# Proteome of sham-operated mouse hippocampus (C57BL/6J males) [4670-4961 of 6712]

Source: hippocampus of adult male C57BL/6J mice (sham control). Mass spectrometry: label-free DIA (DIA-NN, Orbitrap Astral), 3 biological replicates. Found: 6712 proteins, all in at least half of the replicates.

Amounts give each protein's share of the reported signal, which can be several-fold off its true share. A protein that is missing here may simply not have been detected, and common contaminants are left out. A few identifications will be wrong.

| Rank | Gene name | Accession | Protein name | Share (ppm) |
| --- | --- | --- | --- | --- |
| 4670 | Garnl3 | Q3V0G7 | GTPase-activating Rap/Ran-GAP domain-like protein 3 | 13 |
| 4671 | Zfr2 | E9Q5M4 | Zinc finger RNA binding protein 2 | 13 |
| 4672 | Ahsa2 | Q8N9S3 | Activator of 90 kDa heat shock protein ATPase homolog 2 | 13 |
| 4673 | Nemf | Q8CCP0 | Ribosome quality control complex subunit NEMF | 13 |
| 4674 | Wdr82 | Q8BFQ4 | WD repeat-containing protein 82 | 13 |
| 4675 | Sh3pxd2a | O89032 | SH3 and PX domain-containing protein 2A | 12 |
| 4676 | Gla | P51569 | Alpha-galactosidase A | 12 |
| 4677 | Coro6 | Q920M5 | Coronin-6 | 12 |
| 4678 | Wdr33 | Q8K4P0 | pre-mRNA 3' end processing protein WDR33 | 12 |
| 4679 | Zwint | Q9CQU5 | Outer kinetochore KNL1 complex subunit ZWINT | 12 |
| 4680 | Vma12 | Q5SYH2 | Vacuolar ATPase assembly protein VMA12 | 12 |
| 4681 | Plcb4 | Q91UZ1 | 1-phosphatidylinositol 4,5-bisphosphate phosphodiesterase | 12 |
| 4682 | Prkcz | Q02956 | Protein kinase C zeta type | 12 |
| 4683 | Ireb2 | Q811J3 | Iron-responsive element-binding protein 2 | 12 |
| 4684 | Ppp4r1 | Q8K2V1 | Serine/threonine-protein phosphatase 4 regulatory subunit 1 | 12 |
| 4685 | Itih5 | Q8BJD1 | Inter-alpha-trypsin inhibitor heavy chain H5 | 12 |
| 4686 | Plxnd1 | Q3UH93 | Plexin-D1 | 12 |
| 4687 | Rnf2 | Q9CQJ4 | E3 ubiquitin-protein ligase RING2 | 12 |
| 4688 | Rbfox3 | Q8BIF2 | RNA binding protein fox-1 homolog 3 | 12 |
| 4689 | Crot | Q9DC50 | Peroxisomal carnitine O-octanoyltransferase | 12 |
| 4690 | Spata2 | Q8K004 | Spermatogenesis-associated protein 2 | 12 |
| 4691 | Cntn3 | Q07409 | Contactin-3 | 12 |
| 4692 | Cox20 | Q9D7J4 | Cytochrome c oxidase assembly protein COX20, mitochondrial | 12 |
| 4693 | Necap2 | Q9D1J1 | Adaptin ear-binding coat-associated protein 2 | 12 |
| 4694 | B630019K06Rik | Q7TNS5 | RIKEN cDNA B630019K06 gene | 12 |
| 4695 | Glcci1 | Q8K3I9 | Glucocorticoid-induced transcript 1 protein | 12 |
| 4696 | Usp39 | Q3TIX9 | Ubiquitin carboxyl-terminal hydrolase 39 | 12 |
| 4697 | Plekhf2 | Q91WB4 | Pleckstrin homology domain-containing family F member 2 | 12 |
| 4698 | Wrnip1 | Q91XU0 | ATPase WRNIP1 | 12 |
| 4699 | Serinc1 | Q9QZI8 | Serine incorporator 1 | 12 |
| 4700 | Gemin5 | Q8BX17 | Gem-associated protein 5 | 12 |
| 4701 | Nuak1 | Q641K5 | NUAK family SNF1-like kinase 1 | 12 |
| 4702 | Bad | Q61337 | Bcl2-associated agonist of cell death | 12 |
| 4703 | Stat3 | P42227 | Signal transducer and activator of transcription 3 | 12 |
| 4704 | Mtr | A6H5Y3 | Methionine synthase | 12 |
| 4705 | Cpsf3 | Q9QXK7 | Cleavage and polyadenylation specificity factor subunit 3 | 12 |
| 4706 | Glrx2 | Q923X4 | Glutaredoxin-2, mitochondrial | 12 |
| 4707 | Arb2a | Q3TNH5 | Cotranscriptional regulator ARB2A | 12 |
| 4708 | Mtif2 | Q91YJ5 | Translation initiation factor IF-2, mitochondrial | 12 |
| 4709 | Fez1 | Q8K0X8 | Fasciculation and elongation protein zeta-1 | 12 |
| 4710 | Pcdh17 | E9PXF0 | Protocadherin 17 | 12 |
| 4711 | Magt1 | Q9CQY5 | Dolichyl-diphosphooligosaccharide--protein glycosyltransferase subunit MAGT1 | 12 |
| 4712 | Vps41 | Q5KU39 | Vacuolar protein sorting-associated protein 41 homolog | 12 |
| 4713 | Nrgn | P60761 | Neurogranin | 12 |
| 4714 | Col18a1 | P39061 | Collagen alpha-1(XVIII) chain | 12 |
| 4715 | Tmem63c | Q8CBX0 | Osmosensitive cation channel TMEM63C | 12 |
| 4716 | Sorcs3 | Q8VI51 | VPS10 domain-containing receptor SorCS3 | 12 |
| 4717 | Kcnip3 | Q9QXT8 | Calsenilin | 12 |
| 4718 | Txndc9 | Q9CQ79 | Thioredoxin domain-containing protein 9 | 12 |
| 4719 | Dnajb12 | Q9QYI4 | DnaJ homolog subfamily B member 12 | 12 |
| 4720 | Qtrt1 | Q9JMA2 | Queuine tRNA-ribosyltransferase catalytic subunit 1 | 12 |
| 4721 | Nfyc | P70353 | Nuclear transcription factor Y subunit gamma | 12 |
| 4722 | Ppp1r8 | Q8R3G1 | Nuclear inhibitor of protein phosphatase 1 | 12 |
| 4723 | Rraga | Q80X95 | Ras-related GTP-binding protein A | 12 |
| 4724 | Degs1 | O09005 | Sphingolipid delta(4)-desaturase DES1 | 12 |
| 4725 | Zpr1 | Q62384 | Zinc finger protein ZPR1 | 12 |
| 4726 | Gramd1a | Q8VEF1 | Protein Aster-A | 12 |
| 4727 | Zfpl1 | Q9DB43 | Zinc finger protein-like 1 | 12 |
| 4728 | Ube3b | Q9ES34 | Ubiquitin-protein ligase E3B | 12 |
| 4729 | Fuom | Q8R2K1 | Fucose mutarotase | 12 |
| 4730 | Tex2 | Q6ZPJ0 | Testis-expressed protein 2 | 12 |
| 4731 | Nop16 | Q9CPT5 | Nucleolar protein 16 | 12 |
| 4732 | Nup35 | Q8R4R6 | Nucleoporin NUP35 | 12 |
| 4733 | Mrps11 | Q9DCA2 | Small ribosomal subunit protein uS11m | 12 |
| 4734 | Cavin2 | Q63918 | Caveolae-associated protein 2 | 12 |
| 4735 | Nudt18 | Q3U2V3 | 8-oxo-dGDP phosphatase NUDT18 | 12 |
| 4736 | Nup160 | Q9Z0W3 | Nuclear pore complex protein Nup160 | 12 |
| 4737 | Rbm5 | Q91YE7 | RNA-binding protein 5 | 12 |
| 4738 | Ptprm | P28828 | Receptor-type tyrosine-protein phosphatase mu | 12 |
| 4739 | Tnfrsf21 | Q9EPU5 | Tumor necrosis factor receptor superfamily member 21 | 12 |
| 4740 | Cpsf1 | Q9EPU4 | Cleavage and polyadenylation specificity factor subunit 1 | 12 |
| 4741 | Jakmip1 | Q8BVL9 | Janus kinase and microtubule-interacting protein 1 | 12 |
| 4742 | Tpbg | Q9Z0L0 | Trophoblast glycoprotein | 12 |
| 4743 | Slc25a32 | Q8BMG8 | Solute carrier family 25 member 32 | 12 |
| 4744 | Scn8a | Q9WTU3 | Sodium channel protein type 8 subunit alpha | 12 |
| 4745 | Mvb12b | Q6KAU4 | Multivesicular body subunit 12B | 12 |
| 4746 | Clstn2 | Q9ER65 | Calsyntenin-2 | 12 |
| 4747 | Zdhhc17 | Q80TN5 | Palmitoyltransferase ZDHHC17 | 12 |
| 4748 | Mrpl41 | Q9CQN7 | Large ribosomal subunit protein mL41 | 12 |
| 4749 | Rbm42 | Q91V81 | RNA-binding protein 42 | 12 |
| 4750 | Ntmt1 | Q8R2U4 | N-terminal Xaa-Pro-Lys N-methyltransferase 1 | 12 |
| 4751 | Fdx1 | P46656 | Adrenodoxin, mitochondrial | 12 |
| 4752 | Zc3h18 | Q0P678 | Zinc finger CCCH domain-containing protein 18 | 12 |
| 4753 | Cpeb3 | Q7TN99 | Cytoplasmic polyadenylation element-binding protein 3 | 12 |
| 4754 | Itpr2 | Q9Z329 | Inositol 1,4,5-trisphosphate-gated calcium channel ITPR2 | 12 |
| 4755 | Vcpkmt | Q8C436 | Protein N-lysine methyltransferase METTL21D | 12 |
| 4756 | Lrrc8c | Q8R502 | Volume-regulated anion channel subunit LRRC8C | 12 |
| 4757 | Akap8l | Q9R0L7 | A-kinase anchor protein 8-like | 12 |
| 4758 | Hmgb2 | P30681 | High mobility group protein B2 | 12 |
| 4759 | Mad1l1 | Q9WTX8 | Mitotic spindle assembly checkpoint protein MAD1 | 12 |
| 4760 | Dcun1d4 | Q8CCA0 | DCN1-like protein 4 | 12 |
| 4761 | Kcnj4 | P52189 | Inward rectifier potassium channel 4 | 12 |
| 4762 | Ptk7 | Q8BKG3 | Inactive tyrosine-protein kinase 7 | 12 |
| 4763 | Phldb1 | Q6PDH0 | Pleckstrin homology-like domain family B member 1 | 12 |
| 4764 | Dpy19l1 | A6X919 | Protein C-mannosyl-transferase DPY19L1 | 12 |
| 4765 | Josd2 | Q9CR30 | Josephin-2 | 12 |
| 4766 | Deptor | Q570Y9 | DEP domain-containing mTOR-interacting protein | 12 |
| 4767 | Abca2 | P41234 | ATP-binding cassette sub-family A member 2 | 12 |
| 4768 | Gng11 | P61953 | Guanine nucleotide-binding protein G(I)/G(S)/G(O) subunit gamma-11 | 12 |
| 4769 | Fip1l1 | Q9D824 | Pre-mRNA 3'-end-processing factor FIP1 | 12 |
| 4770 | Usp25 | P57080 | Ubiquitin carboxyl-terminal hydrolase 25 | 12 |
| 4771 | Lipt2 | Q9D009 | Octanoyl-[acyl-carrier-protein]:protein N-octanoyltransferase LIPT2, mitochondrial | 12 |
| 4772 | Otub2 | Q9CQX0 | Ubiquitin thioesterase OTUB2 | 12 |
| 4773 | Ei24 | Q61070 | Etoposide-induced protein 2.4 | 12 |
| 4774 | Use1 | Q9CQ56 | Vesicle transport protein USE1 | 12 |
| 4775 | Hace1 | Q3U0D9 | E3 ubiquitin-protein ligase HACE1 | 12 |
| 4776 | Cryzl2 | Q3UNZ8 | Quinone oxidoreductase-like protein 2 | 12 |
| 4777 | Sigmar1 | O55242 | Sigma non-opioid intracellular receptor 1 | 12 |
| 4778 | Map3k5 | O35099 | Mitogen-activated protein kinase kinase kinase 5 | 12 |
| 4779 | Flrt3 | Q8BGT1 | Leucine-rich repeat transmembrane protein FLRT3 | 12 |
| 4780 | Fam171a1 | A2ATK9 | Family with sequence similarity 171, member A1 | 12 |
| 4781 | Aktip | Q64362 | AKT-interacting protein | 12 |
| 4782 | Pde8a | O88502 | High affinity cAMP-specific and IBMX-insensitive 3',5'-cyclic phosphodiesterase 8A | 12 |
| 4783 | Ppp1r16b | Q8VHQ3 | Protein phosphatase 1 regulatory inhibitor subunit 16B | 12 |
| 4784 | Abca9 | Q8K449 | ATP-binding cassette sub-family A member 9 | 12 |
| 4785 | Phactr3 | Q8BYK5 | Phosphatase and actin regulator 3 | 12 |
| 4786 | Arl2bp | Q9D385 | ADP-ribosylation factor-like protein 2-binding protein | 12 |
| 4787 | Cog3 | Q8CI04 | Conserved oligomeric Golgi complex subunit 3 | 12 |
| 4788 | Tub | P50586 | Tubby protein | 12 |
| 4789 | Rbm22 | Q8BHS3 | Pre-mRNA-splicing factor RBM22 | 12 |
| 4790 | Vrk1 | Q80X41 | Serine/threonine-protein kinase VRK1 | 12 |
| 4791 | Ptpn3 | A2ALK8 | Tyrosine-protein phosphatase non-receptor type 3 | 12 |
| 4792 | Zbtb20 | Q8K0L9 | Zinc finger and BTB domain-containing protein 20 | 12 |
| 4793 | Cnot11 | Q9CWN7 | CCR4-NOT transcription complex subunit 11 | 12 |
| 4794 | Hdac3 | O88895 | Histone deacetylase 3 | 12 |
| 4795 | Yod1 | Q8CB27 | Ubiquitin thioesterase OTU1 | 12 |
| 4796 | Snx9 | Q91VH2 | Sorting nexin-9 | 12 |
| 4797 | Ttc3 | O88196 | E3 ubiquitin-protein ligase TTC3 | 12 |
| 4798 | Papss2 | O88428 | Bifunctional 3'-phosphoadenosine 5'-phosphosulfate synthase 2 | 12 |
| 4799 | Vkorc1l1 | Q6TEK5 | Vitamin K epoxide reductase complex subunit 1-like protein 1 | 12 |
| 4800 | Rnf20 | Q5DTM8 | E3 ubiquitin-protein ligase BRE1A | 12 |
| 4801 | Mroh1 | E0CZ22 | Maestro heat-like repeat-containing protein family member 1 | 12 |
| 4802 | Nudt14 | Q9D142 | Uridine diphosphate glucose pyrophosphatase NUDT14 | 12 |
| 4803 | Spryd7 | Q3TFQ1 | SPRY domain-containing protein 7 | 12 |
| 4804 | Slc35e1 | Q8CD26 | Solute carrier family 35 member E1 | 12 |
| 4805 | Htatip2 | Q9Z2G9 | Protein HTATIP2 | 12 |
| 4806 | H2-D1 | P01899 | H-2 class I histocompatibility antigen, D-B alpha chain | 12 |
| 4807 | Qrich1 | Q3UA37 | Transcriptional regulator QRICH1 | 12 |
| 4808 | Slc25a15 | Q9WVD5 | Mitochondrial ornithine transporter 1 | 12 |
| 4809 | Pald1 | P70261 | Paladin | 12 |
| 4810 | Slc7a10 | P63115 | Asc-type amino acid transporter 1 | 12 |
| 4811 | Slc12a9 | Q99MR3 | Solute carrier family 12 member 9 | 12 |
| 4812 | Fam120b | Q6RI63 | Constitutive coactivator of peroxisome proliferator-activated receptor gamma | 12 |
| 4813 | Pogz | Q8BZH4 | Pogo transposable element with ZNF domain | 12 |
| 4814 | Naprt | Q8CC86 | Nicotinate phosphoribosyltransferase | 12 |
| 4815 | Gas2l1 | Q8JZP9 | GAS2-like protein 1 | 12 |
| 4816 | Fads1 | Q920L1 | Acyl-CoA (8-3)-desaturase | 12 |
| 4817 | IgG1 | Q5F2I8 | Gamma heavy chain variable region | 12 |
| 4818 | Cfap300 | Q8CC70 | Cilia- and flagella-associated protein 300 | 12 |
| 4819 | Vps26c | O35075 | Vacuolar protein sorting-associated protein 26C | 12 |
| 4820 | Nacc1 | Q7TSZ8 | Nucleus accumbens-associated protein 1 | 12 |
| 4821 | Ppcs | Q8VDG5 | Phosphopantothenate--cysteine ligase | 12 |
| 4822 | Eno3 | P21550 | Beta-enolase | 12 |
| 4823 | Edc3 | Q8K2D3 | Enhancer of mRNA-decapping protein 3 | 12 |
| 4824 | Cox15 | Q8BJ03 | Heme A synthase COX15 | 12 |
| 4825 | Pex26 | Q8BGI5 | Peroxisome assembly protein 26 | 11 |
| 4826 | Ash2l | Q91X20 | Set1/Ash2 histone methyltransferase complex subunit ASH2 | 11 |
| 4827 | Efnb2 | P52800 | Ephrin-B2 | 11 |
| 4828 | Glmn | Q8BZM1 | Glomulin | 11 |
| 4829 | Gtf2f2 | Q8R0A0 | General transcription factor IIF subunit 2 | 11 |
| 4830 | Amz2 | Q400C8 | Archaemetzincin-2 | 11 |
| 4831 | Slc27a1 | Q60714 | Long-chain fatty acid transport protein 1 | 11 |
| 4832 | Apc | Q61315 | Adenomatous polyposis coli protein | 11 |
| 4833 | Chd3 | B1AR17 | DNA helicase | 11 |
| 4834 | Cds2 | Q99L43 | Phosphatidate cytidylyltransferase 2 | 11 |
| 4835 | Psme3ip1 | Q91WE2 | PSME3-interacting protein | 11 |
| 4836 | Prpf38a | Q4FK66 | Pre-mRNA-splicing factor 38A | 11 |
| 4837 | Epha5 | Q60629 | Ephrin type-A receptor 5 | 11 |
| 4838 | Slc25a44 | Q8BGF9 | Solute carrier family 25 member 44 | 11 |
| 4839 | Rpgr | Q9R0X5 | X-linked retinitis pigmentosa GTPase regulator | 11 |
| 4840 | Dnajc24 | Q91ZF0 | DnaJ homolog subfamily C member 24 | 11 |
| 4841 | Cert1 | Q9EQG9 | Ceramide transfer protein | 11 |
| 4842 | Mid1ip1 | Q9CQ20 | Mid1-interacting protein 1 | 11 |
| 4843 | Golga4 | Q91VW5 | Golgin subfamily A member 4 | 11 |
| 4844 | Polr2e | Q80UW8 | DNA-directed RNA polymerases I, II, and III subunit RPABC1 | 11 |
| 4845 | Snap23 | O09044 | Synaptosomal-associated protein 23 | 11 |
| 4846 | Borcs6 | Q9D6W8 | BLOC-1-related complex subunit 6 | 11 |
| 4847 | Pygl | Q9ET01 | Glycogen phosphorylase, liver form | 11 |
| 4848 | Gtpbp8 | Q9CY28 | GTP-binding protein 8 | 11 |
| 4849 | Trmt5 | Q9D0C4 | tRNA (guanine(37)-N(1))-methyltransferase | 11 |
| 4850 | Kcnn2 | P58390 | Small conductance calcium-activated potassium channel protein 2 | 11 |
| 4851 | Tax1bp1 | Q3UKC1 | Tax1-binding protein 1 homolog | 11 |
| 4852 | Irf3 | P70671 | Interferon regulatory factor 3 | 11 |
| 4853 | Lama4 | P97927 | Laminin subunit alpha-4 | 11 |
| 4854 | Prkci | Q62074 | Protein kinase C iota type | 11 |
| 4855 | Cers2 | Q924Z4 | Ceramide synthase 2 | 11 |
| 4856 | Arhgef4 | Q7TNR9 | Rho guanine nucleotide exchange factor 4 | 11 |
| 4857 | Hcls1 | P49710 | Hematopoietic lineage cell-specific protein | 11 |
| 4858 | Gigyf1 | Q99MR1 | GRB10-interacting GYF protein 1 | 11 |
| 4859 | Thg1l | Q9CY52 | Probable tRNA(His) guanylyltransferase | 11 |
| 4860 | Pdzd11 | Q9CZG9 | PDZ domain-containing protein 11 | 11 |
| 4861 | Wdr18 | Q4VBE8 | WD repeat-containing protein 18 | 11 |
| 4862 | Smad1 | P70340 | Mothers against decapentaplegic homolog 1 | 11 |
| 4863 | Nos1ap | Q9D3A8 | Carboxyl-terminal PDZ ligand of neuronal nitric oxide synthase protein | 11 |
| 4864 | Mast4 | Q811L6 | Microtubule-associated serine/threonine-protein kinase 4 | 11 |
| 4865 | Ecd | Q9CS74 | Protein ecdysoneless homolog | 11 |
| 4866 | Foxk1 | P42128 | Forkhead box protein K1 | 11 |
| 4867 | Dmac1 | Q9CQ00 | Distal membrane-arm assembly complex protein 1 | 11 |
| 4868 | Dnmt1 | P13864 | DNA (cytosine-5)-methyltransferase 1 | 11 |
| 4869 | Hs1bp3 | Q3TC93 | HCLS1-binding protein 3 | 11 |
| 4870 | Mrpl50 | Q8VDT9 | Large ribosomal subunit protein mL50 | 11 |
| 4871 | Ogfod1 | Q3U0K8 | Prolyl 3-hydroxylase OGFOD1 | 11 |
| 4872 | Spin1 | Q61142 | Spindlin-1 | 11 |
| 4873 | Dnajc16 | Q80TN4 | DnaJ homolog subfamily C member 16 | 11 |
| 4874 | Ikbkg | O88522 | NF-kappa-B essential modulator | 11 |
| 4875 | Lama5 | Q61001 | Laminin subunit alpha-5 | 11 |
| 4876 | Ldb2 | O55203 | LIM domain-binding protein 2 | 11 |
| 4877 | Tab1 | Q8CF89 | TGF-beta-activated kinase 1 and MAP3K7-binding protein 1 | 11 |
| 4878 | Camlg | P49070 | Guided entry of tail-anchored proteins factor CAMLG | 11 |
| 4879 | Neu1 | O35657 | Sialidase-1 | 11 |
| 4880 | Lrrfip2 | Q91WK0 | Leucine-rich repeat flightless-interacting protein 2 | 11 |
| 4881 | Tmem177 | Q8BPE4 | Transmembrane protein 177 | 11 |
| 4882 | Celf5 | D3Z4T1 | CUGBP, Elav-like family member 5 | 11 |
| 4883 | Nrip2 | Q9JHR9 | Nuclear receptor-interacting protein 2 | 11 |
| 4884 | Brca2 | P97929 | Breast cancer type 2 susceptibility protein homolog | 11 |
| 4885 | Fbxo33 | Q8VE08 | F-box only protein 33 | 11 |
| 4886 | Nup88 | Q8CEC0 | Nuclear pore complex protein Nup88 | 11 |
| 4887 | Mrpl49 | Q9CQ40 | Large ribosomal subunit protein mL49 | 11 |
| 4888 | Sbno1 | Q689Z5 | Protein strawberry notch homolog 1 | 11 |
| 4889 | Scaf8 | Q6DID3 | SR-related and CTD-associated factor 8 | 11 |
| 4890 | Sec61g | P60060 | Protein transport protein Sec61 subunit gamma | 11 |
| 4891 | Polr2a | P08775 | DNA-directed RNA polymerase II subunit RPB1 | 11 |
| 4892 | Gls2 | Q571F8 | Glutaminase liver isoform, mitochondrial | 11 |
| 4893 | Arpc1b | Q9WV32 | Actin-related protein 2/3 complex subunit 1B | 11 |
| 4894 | Lysmd2 | Q9D7V2 | LysM and putative peptidoglycan-binding domain-containing protein 2 | 11 |
| 4895 | Pus1 | Q9WU56 | Pseudouridylate synthase 1 homolog | 11 |
| 4896 | Rasa2 | P58069 | Ras GTPase-activating protein 2 | 11 |
| 4897 | Pcm1 | Q9R0L6 | Pericentriolar material 1 protein | 11 |
| 4898 | Vmp1 | Q99KU0 | Vacuole membrane protein 1 | 11 |
| 4899 | Nup62 | Q63850 | Nuclear pore glycoprotein p62 | 11 |
| 4900 | Fkbp9 | Q9Z247 | Peptidyl-prolyl cis-trans isomerase FKBP9 | 11 |
| 4901 | Odr4 | Q4PJX1 | Protein odr-4 homolog | 11 |
| 4902 | Crybb1 | Q9WVJ5 | Beta-crystallin B1 | 11 |
| 4903 | Stx5 | Q8K1E0 | Syntaxin-5 | 11 |
| 4904 | Pigk | Q9CXY9 | GPI-anchor transamidase | 11 |
| 4905 | Ppil4 | Q9CXG3 | Peptidyl-prolyl cis-trans isomerase-like 4 | 11 |
| 4906 | Nfib | P97863 | Nuclear factor 1 B-type | 11 |
| 4907 | Ranbp10 | Q6VN19 | Ran-binding protein 10 | 11 |
| 4908 | Klhl3 | E0CZ16 | Kelch-like protein 3 | 11 |
| 4909 | Ilvbl | Q8BU33 | 2-hydroxyacyl-CoA lyase 2 | 11 |
| 4910 | Pip5k1b | P70181 | Phosphatidylinositol 4-phosphate 5-kinase type-1 beta | 11 |
| 4911 | Fam217b | A2AJW5 | Family with sequence similarity 217, member B | 11 |
| 4912 | Ppp1r3g | Q9CW07 | Protein phosphatase 1 regulatory subunit 3G | 11 |
| 4913 | Nr3c1 | P06537 | Glucocorticoid receptor | 11 |
| 4914 | Lzts3 | A2AHG0 | Leucine zipper putative tumor suppressor 3 | 11 |
| 4915 | Bnip3 | O55003 | BCL2/adenovirus E1B 19 kDa protein-interacting protein 3 | 11 |
| 4916 | Astn2 | Q80Z10 | Astrotactin-2 | 11 |
| 4917 | Mfge8 | P21956 | Lactadherin | 11 |
| 4918 | Bace1 | P56818 | Beta-secretase 1 | 11 |
| 4919 | Epha7 | Q61772 | Ephrin type-A receptor 7 | 11 |
| 4920 | Nop10 | Q9CQS2 | H/ACA ribonucleoprotein complex subunit 3 | 11 |
| 4921 | Taok3 | Q8BYC6 | Serine/threonine-protein kinase TAO3 | 11 |
| 4922 | Pkn1 | P70268 | Serine/threonine-protein kinase N1 | 11 |
| 4923 | Pard3 | Q99NH2 | Partitioning defective 3 homolog | 11 |
| 4924 | Myrip | Q8K3I4 | Rab effector MyRIP | 11 |
| 4925 | Tbl1xr1 | Q8BHJ5 | F-box-like/WD repeat-containing protein TBL1XR1 | 11 |
| 4926 | Pes1 | Q9EQ61 | Pescadillo homolog | 11 |
| 4927 | Taf15 | Q3TLE4 | TATA-binding protein-associated factor 2N | 11 |
| 4928 | Tex264 | E9Q137 | Testis-expressed protein 264 homolog | 11 |
| 4929 | Phf20l1 | Q8CCJ9 | PHD finger protein 20-like protein 1 | 11 |
| 4930 | Srpra | Q9DBG7 | Signal recognition particle receptor subunit alpha | 11 |
| 4931 | Smndc1 | Q8BGT7 | Survival of motor neuron-related-splicing factor 30 | 11 |
| 4932 | Ddx50 | Q99MJ9 | ATP-dependent RNA helicase DDX50 | 11 |
| 4933 | Man2a2 | Q8BRK9 | Alpha-mannosidase 2x | 11 |
| 4934 | Tle5 | P63002 | TLE family member 5 | 11 |
| 4935 | Xrn1 | P97789 | 5'-3' exoribonuclease 1 | 11 |
| 4936 | Acot1 | O55137 | Acyl-coenzyme A thioesterase 1 | 11 |
| 4937 | Pcdh19 | Q80TF3 | Protocadherin-19 | 11 |
| 4938 | Stk26 | Q99JT2 | Serine/threonine-protein kinase 26 | 11 |
| 4939 | Elac2 | Q80Y81 | Zinc phosphodiesterase ELAC protein 2 | 11 |
| 4940 | Ip6k1 | Q6PD10 | Inositol hexakisphosphate kinase 1 | 11 |
| 4941 | Fcho1 | Q8K285 | F-BAR domain only protein 1 | 11 |
| 4942 | Angel2 | Q8K1C0 | Protein angel homolog 2 | 11 |
| 4943 | Tmod3 | Q9JHJ0 | Tropomodulin-3 | 11 |
| 4944 | Gatad2b | Q8VHR5 | Transcriptional repressor p66-beta | 11 |
| 4945 | Snx19 | Q6P4T1 | Sorting nexin-19 | 11 |
| 4946 | Amacr | O09174 | Alpha-methylacyl-CoA racemase | 11 |
| 4947 | Cybc1 | Q3TYS2 | Cytochrome b-245 chaperone 1 | 11 |
| 4948 | Trmt6 | Q8CE96 | tRNA (adenine(58)-N(1))-methyltransferase non-catalytic subunit TRM6 | 11 |
| 4949 | Porcn | Q9JJJ7 | Protein-serine O-palmitoleoyltransferase porcupine | 11 |
| 4950 | Aars2 | Q14CH7 | Alanine--tRNA ligase, mitochondrial | 11 |
| 4951 | Ythdc2 | B2RR83 | 3'-5' RNA helicase YTHDC2 | 11 |
| 4952 | Dapk3 | O54784 | Death-associated protein kinase 3 | 11 |
| 4953 | Cnot10 | Q8BH15 | CCR4-NOT transcription complex subunit 10 | 11 |
| 4954 | Nlrx1 | Q3TL44 | NLR family member X1 | 11 |
| 4955 | Gcc2 | Q8CHG3 | GRIP and coiled-coil domain-containing protein 2 | 11 |
| 4956 | Cntnap5a | Q0V8T9 | Contactin-associated protein like 5-1 | 11 |
| 4957 | Cdh9 | P70407 | Cadherin-9 | 11 |
| 4958 | Slc25a53 | A2AF28 | Solute carrier family 25, member 53 | 11 |
| 4959 | Wwp1 | Q8BZZ3 | NEDD4-like E3 ubiquitin-protein ligase WWP1 | 11 |
| 4960 | Ppp4c | P97470 | Serine/threonine-protein phosphatase 4 catalytic subunit | 11 |
| 4961 | Esyt1 | Q3U7R1 | Extended synaptotagmin-1 | 11 |